Saccharomyces cerevisiae SPP41 – Protein SPP41 [P38904]

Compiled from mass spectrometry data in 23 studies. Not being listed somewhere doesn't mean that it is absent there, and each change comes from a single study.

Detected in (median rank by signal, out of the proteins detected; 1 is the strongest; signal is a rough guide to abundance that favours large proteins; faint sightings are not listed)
  meiotic cells; rank 1200 of 2600 (1 study)
  cultured cells; rank 2000 of 3700 (13 studies, middle half 1600 to 2300)

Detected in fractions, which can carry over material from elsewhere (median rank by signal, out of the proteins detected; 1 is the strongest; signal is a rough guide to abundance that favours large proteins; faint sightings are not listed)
  cultured cells, chromatin; rank 890 of 4300 (2 studies, 780 to 990)

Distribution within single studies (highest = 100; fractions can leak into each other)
  fractions of cultured cells: 50 kDa filter retentate 100, 100 kDa filter retentate 60, 30 kDa filter retentate 9

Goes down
  chromatin fraction of alpha-factor G1-arrested Saccharomyces cerevisiae cells; Zeocin vs untreated, in wild-type cells: 1.6-fold (n=3)
  Saccharomyces cerevisiae BY4741 cells; 2 h glycerol at 37°C vs glucose, wild type: 2-fold (n=4)
  Saccharomyces cerevisiae W303-derived yeast cells; atg13 deletion vs wild type, both under nitrogen starvation: 1.8-fold (n=3)

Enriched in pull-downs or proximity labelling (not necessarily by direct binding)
  pull-downs with DNA baits from soluble protein extracts of wild-type Saccharomyces cerevisiae cells; telomeric DNA bait vs control DNA bait pull-down: 7.4-fold (n=4)

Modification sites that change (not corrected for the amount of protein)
  S1014 phosphorylation (P38904): W303 Saccharomyces cerevisiae cells synchronized in G1 with alpha factor and released; nocodazole mitotic arrest (90 min) vs early S-phase (30 min) after release from G1: 1.5-fold lower (n=3)
  S1014 phosphorylation (P38904): Saccharomyces cerevisiae BY4741 cells; starvation vs exponential growth: 1.7-fold lower (n=2)
  S1030 phosphorylation (P38904): Saccharomyces cerevisiae wild-type cells grown in synthetic dextrose complete medium; nitrogen starvation vs exponential growth, wild type: 2.4-fold lower (n=6)
  S1067 phosphorylation (P38904): Saccharomyces cerevisiae cells grown in synthetic dextrose complete medium; rim15 deletion vs wild type, both treated with rapamycin for 1 h: 2-fold higher (n=3)
  S1252 phosphorylation (P38904): Saccharomyces cerevisiae wild-type cells grown in synthetic dextrose complete medium; nitrogen starvation vs exponential growth, wild type: 1.5-fold higher (n=6)
  S563 phosphorylation (P38904): Saccharomyces cerevisiae wild-type cells grown in synthetic dextrose complete medium; nitrogen starvation vs exponential growth, wild type: 1.7-fold lower (n=6)
  S563 and/or S564 phosphorylation (P38904): Saccharomyces cerevisiae cells grown in SD medium; 8 days of starvation vs exponential growth, both untreated: 12-fold higher (n=3)
  S564 phosphorylation (P38904): Saccharomyces cerevisiae BY4741 cells; starvation vs exponential growth: 6.4-fold higher (n=2)
  S769 and/or S772 phosphorylation (P38904): Saccharomyces cerevisiae cells grown in SD medium; heat shock vs exponential growth, both untreated: quantified only in heat shock untreated (n=3)
  S950 phosphorylation (P38904): Saccharomyces cerevisiae cells grown in synthetic dextrose complete medium; rapamycin for 1 h vs untreated, in npr1 deletion cells: 1.7-fold lower (n=3)
  S952 phosphorylation (P38904): Saccharomyces cerevisiae wild-type cells grown in synthetic dextrose complete medium; nitrogen starvation vs exponential growth, wild type: 2.3-fold higher (n=6)
  T49 phosphorylation (P38904): Saccharomyces cerevisiae wild-type cells grown in synthetic dextrose complete medium; nitrogen starvation vs exponential growth, wild type: 2.4-fold lower (n=6)
  T959 phosphorylation (P38904): Saccharomyces cerevisiae wild-type cells grown in synthetic dextrose complete medium; nitrogen starvation vs exponential growth, wild type: 2.1-fold higher (n=6)